Macaca fascicularis Twinfilin actin binding protein 1 (TWF1) [A0A2K5TZ50]

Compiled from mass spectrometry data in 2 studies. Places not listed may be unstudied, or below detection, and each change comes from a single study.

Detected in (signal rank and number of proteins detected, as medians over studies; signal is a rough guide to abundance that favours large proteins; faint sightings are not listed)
* cerebral cortex: no. 1300 of 5300 (1 study)
* liver: no. 1200 of 4300 (1 study)
* spinal cord: no. 1800 of 5200 (1 study)